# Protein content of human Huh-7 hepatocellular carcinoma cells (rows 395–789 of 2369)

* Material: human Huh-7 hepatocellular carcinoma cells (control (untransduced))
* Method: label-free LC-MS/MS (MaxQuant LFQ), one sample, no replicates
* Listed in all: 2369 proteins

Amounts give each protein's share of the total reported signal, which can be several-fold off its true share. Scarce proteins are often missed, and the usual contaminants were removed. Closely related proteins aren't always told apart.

Gene	Accession	Abundance (ppm)
PRPF19	Q9UMS4	530
DDB1	Q16531	530
ELMOD2	Q8IZ81	520
HMGCS1	Q01581	520
YWHAG	P61981	520
RBBP4	Q09028	520
RPL14	P50914	520
EEF1D	P29692	520
HNRNPR	O43390	520
H1-0	P07305	520
NNT	Q13423	520
DPP4	P27487	520
HMGN2	P05204	520
UBE2N	P61088	520
CPD	O75976	520
IQGAP2	Q13576	520
USO1	O60763	510
ATP5F1D	P30049	510
VIM	P08670	510
GNPAT	O15228	510
EZR	P15311	510
SEC61B	P60468	510
NME2	P22392	510
DDX5	P17844	510
CORO1B	Q9BR76	510
MCM5	P33992	500
AP2B1	P63010	500
GNG5	P63218	500
STIP1	P31948	500
CBX5	P45973	500
FKBP11	Q9NYL4	500
COX6B1	P14854	500
RALB	P11234	500
CPT2	P23786	500
EIF4A3	P38919	500
NDUFV1	P49821	500
UTRN	P46939	490
CCDC47	Q96A33	490
TPM3	P06753	490
PSMD11	O00231	490
DLG1	Q12959	490
ADPGK	Q9BRR6	490
GNA11	P29992	480
ARCN1	P48444	480
ITGAV	P06756	480
VARS1	P26640	480
RPL21	P46778	480
UQCRFS1	P47985	480
RPL35	P42766	480
RPL28	P46779	470
WDR1	O75083	470
HSD17B12	Q53GQ0	470
CLTA	P09496	470
YWHAQ	P27348	470
GNAI3	P08754	470
YES1	P07947	470
LMNB2	Q03252	470
RPS5	P46782	470
ASPH	Q12797	470
RUVBL2	Q9Y230	460
TOP2A	P11388	460
RPL29	P47914	460
AK2	P54819	460
NPTN	Q9Y639	460
MARCKSL1	P49006	460
ATL2	Q8NHH9	460
RAN	P62826	460
MYL6	P60660	460
SERBP1	Q8NC51	460
AHCY	P23526	460
GALNT2	Q10471	460
EIF3C	Q99613	460
MTCH2	Q9Y6C9	460
MYO1B	O43795	450
SRSF1	Q07955	450
VAPB	O95292	450
UBA1	P22314	450
RPL9	P32969	450
S100A11	P31949	450
LBR	Q14739	450
TMPO	P42166	450
NDUFA4	O00483	440
QARS1	P47897	440
NDUFA5	Q16718	440
SSR1	P43307	440
PSMD1	Q99460	440
RPL18	Q07020	430
SF3B2	Q13435	430
RAB21	Q9UL25	430
KHSRP	Q92945	430
PSAP	P07602	430
PDLIM5	Q96HC4	430
RPL26L1	Q9UNX3	430
HNRNPH3	P31942	420
RPL24	P83731	420
ILF2	Q12905	420
UGP2	Q16851	420
SEC23A	Q15436	420
PCBP2	Q15366	420
H2AC6	Q93077	420
UCHL1	P09936	420
RBM4	Q9BWF3	420
RANBP1	P43487	420
TM9SF4	Q92544	420
SCP2	P22307	420
ATP1B1	P05026	420
HNRNPF	P52597	410
AFG3L2	Q9Y4W6	410
SRSF7	Q16629	410
EEF1B2	P24534	410
SNTB1	Q13884	410
PSMC2	P35998	410
AK4	P27144	410
ERMP1	Q7Z2K6	410
PSMD13	Q9UNM6	410
TMT1B	Q6UX53	410
EIF3I	Q13347	410
CASK	O14936	410
RPL27A	P46776	410
HSD17B10	Q99714	410
GTF2I	P78347	400
TIMM44	O43615	400
SYNCRIP	O60506	400
UQCRB	P14927	400
RPS21	P63220	400
PVR	P15151	400
GRPEL1	Q9HAV7	400
STMN1	P16949	400
RPS14	P62263	400
RPS12	P25398	390
PLXNB2	O15031	390
NOP58	Q9Y2X3	390
RAD23B	P54727	390
DCTN2	Q13561	390
CAPZB	P47756	390
HNRNPAB	Q99729	390
H2AC7	P20671	390
ATP5F1EP2	Q5VTU8	390
NUP93	Q8N1F7	390
SLC1A5	Q15758	390
PSMD12	O00232	390
SF3A3	Q12874	390
B4GAT1	O43505	390
VSNL1	P62760	390
RPS25	P62851	380
ERVK-10	P87889	380
AIP	O00170	380
RPL34	P49207	380
EFTUD2	Q15029	380
DDX21	Q9NR30	380
RPS23	P62266	380
CDH1	P12830	380
SPCS2	Q15005	380
DLAT	P10515	380
FAM162A	Q96A26	370
BZW1	Q7L1Q6	370
PGAM1	P18669	370
TJP2	Q9UDY2	370
PSMC4	P43686	370
CACYBP	Q9HB71	370
RARS1	P54136	370
ALDH3A2	P51648	370
LRPAP1	P30533	370
SCAMP3	O14828	370
NAPA	P54920	370
KIF5B	P33176	370
KARS1	Q15046	370
NCEH1	Q6PIU2	370
MDH2	P40926	360
ATP5MG	O75964	360
ARHGDIA	P52565	360
NSFL1C	Q9UNZ2	360
IGF2R	P11717	360
RTN3	O95197	360
MAN2A1	Q16706	360
PGK1	P00558	360
COX7A2	P14406	360
MARS1	P56192	360
NAP1L1	P55209	360
ERP29	P30040	360
COMT	P21964	360
UBE2L3	P68036	360
CLINT1	Q14677	360
FKBP4	Q02790	360
DAD1	P61803	360
UQCRH	P07919	360
PALS2	Q9NZW5	360
GPI	P06744	360
SFXN1	Q9H9B4	350
PSPH	P78330	350
CNN3	Q15417	350
SNX5	Q9Y5X3	350
ATP6V1A	P38606	350
PRDX6	P30041	350
SF3B3	Q15393	350
HDLBP	Q00341	350
PRDX2	P32119	350
EDC4	Q6P2E9	350
LASP1	Q14847	340
SNAP23	O00161	340
PSMC1	P62191	340
DAG1	Q14118	340
LONP1	P36776	340
MAVS	Q7Z434	340
ACAT2	Q9BWD1	340
PSMC3	P17980	340
TRAP1	Q12931	340
PRKAR2A	P13861	330
TPR	P12270	330
LUC7L2	Q9Y383	330
GOLM1	Q8NBJ4	330
SNRNP70	P08621	330
DHX15	O43143	330
YWHAB	P31946	330
PTGES3	Q15185	330
FLOT2	Q14254	330
TRA2B	P62995	330
PA2G4	Q9UQ80	330
PSME2	Q9UL46	330
MIA2	Q96PC5	330
EIF3L	Q9Y262	330
SEL1L	Q9UBV2	330
NASP	P49321	320
PSME1	Q06323	320
SLC16A3	O15427	320
VAMP8	Q9BV40	320
AGR2	O95994	320
IGF2BP3	O00425	320
TMCO1	Q9UM00	320
USP14	P54578	320
CISD1	Q9NZ45	320
DNAJB11	Q9UBS4	320
TMEM97	Q5BJF2	320
PSMC5	P62195	320
PGD	P52209	310
PSMA7	O14818	310
TM9SF3	Q9HD45	310
JUP	P14923	310
GDI2	P50395	310
HDAC1	Q13547	310
TM9SF2	Q99805	310
GOLIM4	O00461	310
RPLP1	P05386	310
ACTR2	P61160	310
HTATIP2	Q9BUP3	310
DPP3	Q9NY33	310
TPD52	P55327	310
FLOT1	O75955	310
KPNA2	P52292	310
TARDBP	Q13148	310
CHD4	Q14839	300
RAB8A	P61006	300
PTGES2	Q9H7Z7	300
DNAJA1	P31689	300
CXADR	P78310	300
NDUFA13	Q9P0J0	300
SLC25A11	Q02978	300
EIF3F	O00303	300
RBM14	Q96PK6	300
RPS27	P42677	300
CERS2	Q96G23	300
FADS1	O60427	300
MTX1	Q13505	290
TUBB8	Q3ZCM7	290
HNRNPUL2	Q1KMD3	290
GART	P22102	290
ARFGAP1	Q8N6T3	290
LAMB1	P07942	290
SRSF6	Q13247	290
GNG12	Q9UBI6	290
COX7C	P15954	290
ANXA7	P20073	290
ELAVL1	Q15717	290
PLEC	Q15149	290
HNRNPA0	Q13151	290
MYH10	P35580	290
HSPA4	P34932	290
SAMM50	Q9Y512	290
EIF3E	P60228	290
MYBBP1A	Q9BQG0	280
SEC23IP	Q9Y6Y8	280
RPS28	P62857	280
PDLIM1	O00151	280
VAT1	Q99536	280
DLD	P09622	280
DDRGK1	Q96HY6	280
PGRMC2	O15173	280
PSMA1	P25786	280
UBQLN1	Q9UMX0	280
USP5	P45974	280
TMT1A	Q9H8H3	280
DARS1	P14868	280
ITGA1	P56199	280
HCCS	P53701	280
MOGS	Q13724	280
ILVBL	A1L0T0	280
MAPRE1	Q15691	280
TUBB2B	Q9BVA1	280
PSMD14	O00487	280
SRP9	P49458	280
RPL37A	P61513	270
TUFM	P49411	270
ATP5MF	P56134	270
DPYSL2	Q16555	270
PYCR1	P32322	270
SEC11A	P67812	270
NDUFAB1	O14561	270
STX7	O15400	270
HMGA2	P52926	270
CORO1C	Q9ULV4	270
PGAM5	Q96HS1	270
NDUFAF2	Q8N183	270
ALYREF	Q86V81	270
TES	Q9UGI8	270
SRRT	Q9BXP5	270
PSPC1	Q8WXF1	270
LIN7A	O14910	270
RANBP2	P49792	260
HSPH1	Q92598	260
SNRPD2	P62316	260
PSMA5	P28066	260
ATP12A	P54707	260
BAG2	O95816	260
ST13	P50502	260
SDHB	P21912	260
SEC13	P55735	260
COPE	O14579	260
RPS17	P08708	260
SRPRB	Q9Y5M8	260
ERLIN1	O75477	260
TKT	P29401	260
SKP1	P63208	260
VAMP3	Q15836	260
GOLGB1	Q14789	260
ADAR	P55265	260
PEBP1	P30086	260
PDZK1	Q5T2W1	260
CCAR2	Q8N163	260
YWHAH	Q04917	260
SAR1A	Q9NR31	260
MAPK1	P28482	260
RPS24	P62847	260
RALA	P11233	250
RPL38	P63173	250
ATIC	P31939	250
PSMA3	P25788	250
MYL12A	P19105	250
CLIC1	O00299	250
NOLC1	Q14978	250
FLNC	Q14315	250
CD46	P15529	250
EIF2S3	P41091	250
KRAS	P01116	250
MTDH	Q86UE4	250
ERH	P84090	250
F11R	Q9Y624	250
VASP	P50552	250
TAGLN2	P37802	250
PAICS	P22234	250
NUP205	Q92621	250
S100A10	P60903	250
NUMA1	Q14980	250
PSMC6	P62333	250
RSL1D1	O76021	240
RAB18	Q9NP72	240
HNRNPDL	O14979	240
NDUFB10	O96000	240
CAPZA1	P52907	240
PCYT1A	P49585	240
IKBIP	Q70UQ0	240
UQCRQ	O14949	240
SRSF3	P84103	240
THRAP3	Q9Y2W1	240
DNM2	P50570	240
PPP1CA	P62136	240
AP1G1	O43747	240
TBL2	Q9Y4P3	240
SNRPN	P63162	240
SDF4	Q9BRK5	240
NDUFS8	O00217	240
ARPC2	O15144	240
SFN	P31947	240
GORASP2	Q9H8Y8	240
SCRIB	Q14160	230
RPS26	P62854	230
CD99	P14209	230
NDUFA6	P56556	230
PSAT1	Q9Y617	230
EIF5B	O60841	230
GFPT1	Q06210	230
ACTR3	P61158	230
SNRPG	P62308	230
BCLAF1	Q9NYF8	230
API5	Q9BZZ5	230
ERP44	Q9BS26	230